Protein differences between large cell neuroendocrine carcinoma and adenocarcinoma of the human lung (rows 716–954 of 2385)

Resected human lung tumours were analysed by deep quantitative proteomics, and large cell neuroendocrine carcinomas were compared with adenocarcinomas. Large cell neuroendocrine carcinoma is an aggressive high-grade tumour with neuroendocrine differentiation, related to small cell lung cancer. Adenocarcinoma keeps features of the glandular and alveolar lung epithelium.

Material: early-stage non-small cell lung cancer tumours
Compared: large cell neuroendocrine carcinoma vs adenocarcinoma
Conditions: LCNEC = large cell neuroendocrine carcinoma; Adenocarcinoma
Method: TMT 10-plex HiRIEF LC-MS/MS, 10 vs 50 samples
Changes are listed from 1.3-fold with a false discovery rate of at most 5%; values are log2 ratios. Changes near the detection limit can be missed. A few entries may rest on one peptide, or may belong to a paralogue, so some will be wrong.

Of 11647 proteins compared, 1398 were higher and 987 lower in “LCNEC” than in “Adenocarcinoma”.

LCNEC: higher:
CDK4 Cyclin-dependent kinase 4 — +0.9, 10/10 agree
ASF1A Histone chaperone ASF1A — +0.9, 10/10 agree
FANCD2 Fanconi anemia complementation group D2 — +0.9, 10/10 agree
CENPS Centromere protein S — +0.9, 6/7 agree
CEP97 Centrosomal protein of 97 kDa — +0.9, 10/10 agree
PSRC1 proline and serine rich coiled-coil 1 — +0.9, 6/7 agree
ASPM Abnormal spindle-like microcephaly-associated protein — +0.9, 10/10 agree
RAB39B Ras-related protein Rab-39B — +0.9, 9/10 agree
RTN4 Reticulon-4 — +0.9, 9/10 agree
EFR3B Protein EFR3 homolog B — +0.9, 8/9 agree
SINHCAF SIN3-HDAC complex-associated factor — +0.9, 10/10 agree
SYP Synaptophysin — +0.9, 9/10 agree
KIF14 Kinesin-like protein KIF14 — +0.9, 10/10 agree
PRMT6 Protein arginine N-methyltransferase 6 — +0.9, 10/10 agree
VRK1 Serine/threonine-protein kinase VRK1 — +0.9, 10/10 agree
ZNF525 Zinc finger protein 525 — +0.9, 7/7 agree
HMMR Hyaluronan mediated motility receptor — +0.9, 9/10 agree
ERO1B ERO1-like protein beta — +0.9, 9/10 agree
ZNF420 Zinc finger protein 420 — +0.9, 7/7 agree
CENPN Centromere protein N — +0.9, 10/10 agree
DOT1L Histone-lysine N-methyltransferase, H3 lysine-79 specific — +0.9, 10/10 agree
WEE1 Wee1-like protein kinase — +0.9, 10/10 agree
CENPK centromere protein K — +0.9, 9/10 agree
PHF6 PHD finger protein 6 — +0.9, 10/10 agree
NARF Nuclear prelamin A recognition factor — +0.9, 10/10 agree
IGSF9 Protein turtle homolog A — +0.9, 6/6 agree
CENPT centromere protein T — +0.9, 8/8 agree
PCBP4 poly(rC) binding protein 4 — +0.9, 10/10 agree
WASF1 Actin-binding protein WASF1 — +0.9, 10/10 agree
CCP110 Centriolar coiled-coil protein of 110 kDa — +0.9, 8/10 agree
FOXRED2 FAD-dependent oxidoreductase domain-containing protein 2 — +0.9, 9/10 agree
ZNF250 Zinc finger protein 250 — +0.9, 8/9 agree
BRD2 Bromodomain-containing protein 2 — +0.9, 10/10 agree
CHD6 Chromodomain-helicase-DNA-binding protein 6 — +0.9, 10/10 agree
ING4 Inhibitor of growth protein 4 — +0.9, 10/10 agree
MTHFD2 Bifunctional methylenetetrahydrofolate dehydrogenase/cyclohydrolase, mitochondrial — +0.9, 9/10 agree
TP73 tumor protein p73 — +0.9, 9/10 agree
ZBTB12 Zinc finger and BTB domain-containing protein 12 — +0.9, 10/10 agree
SUGP2 SURP and G-patch domain-containing protein 2 — +0.9, 10/10 agree
PHF8 Histone lysine demethylase PHF8 — +0.9, 10/10 agree
ZMYM2 Zinc finger MYM-type protein 2 — +0.9, 10/10 agree
MTFR2 Mitochondrial fission regulator 2 — +0.9, 10/10 agree
TET3 tet methylcytosine dioxygenase 3 — +0.9, 10/10 agree
COCH Cochlin — +0.9, 8/10 agree
PCSK2 Neuroendocrine convertase 2 — +0.9, 6/8 agree
KLC1 kinesin light chain 1 — +0.9, 8/9 agree
PTS 6-pyruvoyl tetrahydrobiopterin synthase — +0.9, 10/10 agree
CCDC138 Coiled-coil domain-containing protein 138 — +0.9, 8/8 agree
SSRP1 FACT complex subunit SSRP1 — +0.9, 9/10 agree
PEG10 paternally expressed 10 — +0.9, 10/10 agree
GINS3 DNA replication complex GINS protein PSF3 — +0.9, 10/10 agree
TMEM108 transmembrane protein 108 — +0.9, 5/7 agree
MIS18A Protein Mis18-alpha — +0.9, 10/10 agree
CRMP1 Dihydropyrimidinase-related protein 1 — +0.9, 8/10 agree
UBR7 Putative E3 ubiquitin-protein ligase UBR7 — +0.8, 10/10 agree
JAM3 Junctional adhesion molecule C — +0.8, 9/10 agree
SH3BGR SH3 domain binding glutamate rich protein — +0.8, 8/9 agree
UHRF2 E3 ubiquitin-protein ligase UHRF2 — +0.8, 9/10 agree
CLGN Calmegin — +0.8, 10/10 agree
PAF1 RNA polymerase II-associated factor 1 homolog — +0.8, 9/10 agree
RRM2 Ribonucleoside-diphosphate reductase subunit M2 — +0.8, 10/10 agree
EED Polycomb protein EED — +0.8, 10/10 agree
PRR36 Proline-rich protein 36 — +0.8, 10/10 agree
MANEAL Glycoprotein endo-alpha-1,2-mannosidase-like protein — +0.8, 8/10 agree
RAB39A Ras-related protein Rab-39A — +0.8, 7/10 agree
ZWILCH Protein zwilch homolog — +0.8, 10/10 agree
GRPEL2 GrpE protein homolog 2, mitochondrial — +0.8, 10/10 agree
KPNA2 Importin subunit alpha-1 — +0.8, 10/10 agree
EWSR1 EWS RNA binding protein 1 — +0.8, 9/10 agree
CCNA2 Cyclin-A2 — +0.8, 10/10 agree
RBL1 Retinoblastoma-like protein 1 — +0.8, 9/10 agree
FIZ1 Flt3-interacting zinc finger protein 1 — +0.8, 10/10 agree
ZNF146 Zinc finger protein OZF — +0.8, 10/10 agree
HMGCS1 Hydroxymethylglutaryl-CoA synthase, cytoplasmic — +0.8, 10/10 agree
MUTYH Adenine DNA glycosylase — +0.8, 10/10 agree
FAM83D Protein FAM83D — +0.8, 10/10 agree
QSER1 glutamine and serine rich 1 — +0.8, 10/10 agree
TFDP1 Transcription factor Dp-1 — +0.8, 10/10 agree
DDX11 ATP-dependent DNA helicase DDX11 — +0.8, 9/10 agree
SOX2 Transcription factor SOX-2 — +0.8, 9/10 agree
PHF6 PHD finger protein 6 — +0.8, 9/10 agree
SPIN2B Spindlin-2B — +0.8, 5/5 agree
MBD3 Methyl-CpG-binding domain protein 3 — +0.8, 10/10 agree
PCNA Proliferating cell nuclear antigen — +0.8, 9/10 agree
GPRIN1 G protein-regulated inducer of neurite outgrowth 1 — +0.8, 8/10 agree
HMGB2 High mobility group protein B2 — +0.8, 10/10 agree
RAD18 E3 ubiquitin-protein ligase RAD18 — +0.8, 10/10 agree
FEN1 Flap endonuclease 1 — +0.8, 9/10 agree
CXCR4 C-X-C chemokine receptor type 4 — +0.8, 8/10 agree
PHIP PH-interacting protein — +0.8, 10/10 agree
DHX40 Probable ATP-dependent RNA helicase DHX40 — +0.8, 10/10 agree
DCLK2 doublecortin like kinase 2 — +0.8, 10/10 agree
FADS2 Acyl-CoA 6-desaturase — +0.8, 10/10 agree
REPIN1 DNA-binding protein REPIN1 — +0.8, 10/10 agree
PAQR4 progestin and adipoQ receptor family member 4 — +0.8, 5/6 agree
PPP2R3B Serine/threonine-protein phosphatase 2A regulatory subunit B'' subunit beta — +0.8, 9/10 agree
EXTL3 Exostosin-like 3 — +0.8, 9/10 agree
CDK2AP1 Cyclin-dependent kinase 2-associated protein 1 — +0.8, 9/10 agree
ITIH4 inter-alpha-trypsin inhibitor heavy chain family member 4 — +0.8, 5/6 agree
NAA40 N-alpha-acetyltransferase 40 — +0.8, 9/10 agree
SASS6 Spindle assembly abnormal protein 6 homolog — +0.8, 10/10 agree
TMEM35A Novel acetylcholine receptor chaperone — +0.8, 5/5 agree
USP11 ubiquitin specific peptidase 11 — +0.8, 10/10 agree
CENPE centromere protein E — +0.8, 9/9 agree
UCP2 uncoupling protein 2 — +0.8, 4/5 agree
ACTL6A Actin-like protein 6A — +0.8, 10/10 agree
TCEANC2 Transcription elongation factor A N-terminal and central domain-containing protein 2 — +0.8, 9/10 agree
ZBTB10 Zinc finger and BTB domain-containing protein 10 — +0.8, 10/10 agree
TRIM36 E3 ubiquitin-protein ligase TRIM36 — +0.8, 9/10 agree
XPO5 Exportin-5 — +0.8, 10/10 agree
LSM14B LSM family member 14B — +0.8, 10/10 agree
ADNP2 Activity-dependent neuroprotector homeobox protein 2 — +0.8, 10/10 agree
MBD4 Methyl-CpG-binding domain protein 4 — +0.8, 10/10 agree
KIF15 Kinesin-like protein KIF15 — +0.8, 10/10 agree
SACS Sacsin — +0.8, 10/10 agree
KCTD15 BTB/POZ domain-containing protein KCTD15 — +0.8, 8/10 agree
RNGTT mRNA-capping enzyme — +0.8, 10/10 agree
WDR70 WD repeat-containing protein 70 — +0.8, 10/10 agree
OXCT1 Succinyl-CoA:3-ketoacid coenzyme A transferase 1, mitochondrial — +0.8, 10/10 agree

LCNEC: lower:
P2RY2 P2Y purinoceptor 2 — -0.6, 7/7 agree
SYNGR2 Synaptogyrin-2 — -0.6, 9/10 agree
PYCARD Apoptosis-associated speck-like protein containing a CARD — -0.6, 9/10 agree
EPHB4 Ephrin type-B receptor 4 — -0.6, 9/10 agree
MAPT microtubule associated protein tau — -0.6, 9/10 agree
RUFY1 RUN and FYVE domain-containing protein 1 — -0.6, 10/10 agree
TMC6 Transmembrane channel-like protein 6 — -0.6, 10/10 agree
ACOX2 Peroxisomal acyl-coenzyme A oxidase 2 — -0.6, 8/10 agree
KLC3 Kinesin light chain 3 — -0.6, 10/10 agree
UGP2 UTP--glucose-1-phosphate uridylyltransferase — -0.6, 10/10 agree
FAS Tumor necrosis factor receptor superfamily member 6 — -0.6, 9/10 agree
DCN Decorin — -0.6, 7/10 agree
SDC1 Syndecan-1 — -0.6, 9/10 agree
ERRFI1 ERBB receptor feedback inhibitor 1 — -0.6, 8/10 agree
MREG Melanoregulin — -0.6, 10/10 agree
ERBB3 Receptor tyrosine-protein kinase erbB-3 — -0.6, 8/10 agree
SCAMP2 Secretory carrier-associated membrane protein 2 — -0.6, 10/10 agree
MAGI3 Membrane-associated guanylate kinase, WW and PDZ domain-containing protein 3 — -0.6, 10/10 agree
ITGA8 Integrin alpha-8 — -0.6, 9/10 agree
FRRS1 Ferric-chelate reductase 1 — -0.6, 10/10 agree
ANK3 ankyrin 3 — -0.6, 9/10 agree
SLC46A3 Lysosomal proton-coupled steroid conjugate and bile acid symporter SLC46A3 — -0.6, 10/10 agree
ADAP1 Arf-GAP with dual PH domain-containing protein 1 — -0.6, 9/10 agree
KIAA1217 Sickle tail protein homolog — -0.6, 8/10 agree
NAMPT Nicotinamide phosphoribosyltransferase — -0.6, 10/10 agree
LTC4S Leukotriene C4 synthase — -0.6, 9/10 agree
SYNE1 Nesprin-1 — -0.6, 10/10 agree
WTIP Wilms tumor protein 1-interacting protein — -0.6, 8/8 agree
MAMDC2 MAM domain-containing protein 2 — -0.6, 9/10 agree
LTA4H Leukotriene A-4 hydrolase — -0.6, 10/10 agree
DGKQ Diacylglycerol kinase theta — -0.6, 10/10 agree
IRS1 Insulin receptor substrate 1 — -0.6, 8/10 agree
ACOX3 Peroxisomal acyl-coenzyme A oxidase 3 — -0.6, 10/10 agree
CAPN5 calpain 5 — -0.6, 9/10 agree
SUCLG2 Succinate--CoA ligase [GDP-forming] subunit beta, mitochondrial — -0.6, 10/10 agree
KCNJ15 ATP-sensitive inward rectifier potassium channel 15 — -0.6, 8/9 agree
TMC8 Transmembrane channel-like protein 8 — -0.6, 5/7 agree
VAMP8 Vesicle-associated membrane protein 8 — -0.6, 10/10 agree
GSTK1 Glutathione S-transferase kappa 1 — -0.6, 9/10 agree
SULT1A2 Sulfotransferase 1A2 — -0.6, 9/9 agree
DECR2 2,4-dienoyl-CoA reductase 2 — -0.6, 9/10 agree
GPAT3 Glycerol-3-phosphate acyltransferase 3 — -0.6, 10/10 agree
LRRC8E Volume-regulated anion channel subunit LRRC8E — -0.6, 10/10 agree
ADAM9 Disintegrin and metalloproteinase domain-containing protein 9 — -0.6, 10/10 agree
ENOSF1 enolase superfamily member 1 — -0.6, 9/10 agree
CMTM3 CKLF-like MARVEL transmembrane domain-containing protein 3 — -0.6, 8/10 agree
TRADD Tumor necrosis factor receptor type 1-associated DEATH domain protein — -0.6, 9/10 agree
ANTXR2 Anthrax toxin receptor 2 — -0.6, 10/10 agree
ICAM1 Intercellular adhesion molecule 1 — -0.6, 10/10 agree
TYRO3 TYRO3 protein tyrosine kinase — -0.6, 6/6 agree
SLC9A8 Sodium/hydrogen exchanger 8 — -0.6, 9/10 agree
ITGB5 Integrin beta-5 — -0.6, 9/10 agree
SLC6A14 Sodium- and chloride-dependent neutral and basic amino acid transporter B(0+) — -0.6, 10/10 agree
GCNT2 N-acetyllactosaminide beta-1,6-N-acetylglucosaminyl-transferase — -0.6, 8/9 agree
ERGIC1 Endoplasmic reticulum-Golgi intermediate compartment protein 1 — -0.6, 10/10 agree
HSPB1 Heat shock protein beta-1 — -0.6, 9/10 agree
LAD1 Ladinin-1 — -0.6, 10/10 agree
CTBS Di-N-acetylchitobiase — -0.6, 10/10 agree
DMD Dystrophin — -0.6, 8/10 agree
BAIAP2L1 BAR/IMD domain-containing adapter protein 2-like 1 — -0.6, 9/10 agree
FXYD1 Phospholemman — -0.6, 8/10 agree
GSDMC gasdermin C — -0.6, 10/10 agree
HLA-DRA HLA class II histocompatibility antigen, DR alpha chain — -0.6, 9/10 agree
SLC10A7 Sodium/bile acid cotransporter 7 — -0.6, 10/10 agree
HMCN1 Hemicentin-1 — -0.6, 10/10 agree
MISP Mitotic interactor and substrate of PLK1 — -0.6, 9/10 agree
EML2 Echinoderm microtubule-associated protein-like 2 — -0.6, 10/10 agree
KRT8 Keratin, type II cytoskeletal 8 — -0.6, 9/10 agree
PLBD1 Phospholipase B-like 1 — -0.6, 10/10 agree
RHOD Rho-related GTP-binding protein RhoD — -0.6, 6/8 agree
PID1 PTB-containing, cubilin and LRP1-interacting protein — -0.6, 10/10 agree
IDUA Alpha-L-iduronidase — -0.6, 10/10 agree
CCDC9B coiled-coil domain containing 9B — -0.6, 9/10 agree
CARD16 caspase recruitment domain family member 16 — -0.6, 8/10 agree
GALNT10 Polypeptide N-acetylgalactosaminyltransferase 10 — -0.6, 10/10 agree
SNX21 sorting nexin family member 21 — -0.6, 9/10 agree
PTPRU Receptor-type tyrosine-protein phosphatase U — -0.6, 10/10 agree
SLC35F6 Solute carrier family 35 member F6 — -0.6, 10/10 agree
PLCB2 1-phosphatidylinositol 4,5-bisphosphate phosphodiesterase beta-2 — -0.6, 9/10 agree
RNF135 E3 ubiquitin-protein ligase RNF135 — -0.6, 10/10 agree
IDH1 Isocitrate dehydrogenase [NADP] cytoplasmic — -0.6, 10/10 agree
MCU Calcium uniporter protein, mitochondrial — -0.6, 10/10 agree
GASK1B Golgi-associated kinase 1B — -0.6, 9/10 agree
KIAA1671 — -0.6, 9/9 agree
NR3C2 Mineralocorticoid receptor — -0.6, 6/8 agree
RAB7B Ras-related protein Rab-7b — -0.6, 10/10 agree
MINDY1 Ubiquitin carboxyl-terminal hydrolase MINDY-1 — -0.6, 10/10 agree
SFXN3 Sideroflexin-3 — -0.6, 10/10 agree
SAMD12 sterile alpha motif domain containing 12 — -0.6, 9/10 agree
PYROXD2 Pyridine nucleotide-disulfide oxidoreductase domain-containing protein 2 — -0.5, 9/10 agree
ALDH5A1 Succinate-semialdehyde dehydrogenase, mitochondrial — -0.5, 9/10 agree
CARD6 Caspase recruitment domain-containing protein 6 — -0.5, 10/10 agree
TST Thiosulfate sulfurtransferase — -0.5, 10/10 agree
MX2 Interferon-induced GTP-binding protein Mx2 — -0.5, 10/10 agree
CBR1 Carbonyl reductase [NADPH] 1 — -0.5, 9/10 agree
BAG3 BAG family molecular chaperone regulator 3 — -0.5, 9/10 agree
EPHA1 Ephrin type-A receptor 1 — -0.5, 10/10 agree
C1GALT1 Glycoprotein-N-acetylgalactosamine 3-beta-galactosyltransferase 1 — -0.5, 10/10 agree
RIN1 Ras and Rab interactor 1 — -0.5, 9/10 agree
HOOK2 Protein Hook homolog 2 — -0.5, 7/9 agree
RAB43 Ras-related protein Rab-43 — -0.5, 10/10 agree
CLIC2 Chloride intracellular channel protein 2 — -0.5, 10/10 agree
ENPP5 Ectonucleotide pyrophosphatase/phosphodiesterase family member 5 — -0.5, 8/9 agree
TEP1 Telomerase protein component 1 — -0.5, 10/10 agree
TDRP Testis development-related protein — -0.5, 9/10 agree
TMEM163 Transmembrane protein 163 — -0.5, 7/10 agree
SERF2 Small EDRK-rich factor 2 — -0.5, 9/10 agree
SHE SH2 domain-containing adapter protein E — -0.5, 9/10 agree
PLA2G4F Cytosolic phospholipase A2 zeta — -0.5, 8/10 agree
PCDH1 Protocadherin-1 — -0.5, 10/10 agree
AK1 Adenylate kinase isoenzyme 1 — -0.5, 10/10 agree
RHBDF1 Inactive rhomboid protein 1 — -0.5, 10/10 agree
HSPA12A Heat shock 70 kDa protein 12A — -0.5, 8/10 agree
HEXA Beta-hexosaminidase subunit alpha — -0.5, 10/10 agree
NEIL1 Endonuclease 8-like 1 — -0.5, 10/10 agree
PNMA2 Paraneoplastic antigen Ma2 — -0.5, 9/10 agree
NMRK1 Nicotinamide riboside kinase 1 — -0.5, 10/10 agree
MOCS2 Molybdopterin synthase catalytic subunit — -0.5, 10/10 agree
UNC13D Protein unc-13 homolog D — -0.5, 9/10 agree
CTDSPL CTD small phosphatase-like protein — -0.5, 10/10 agree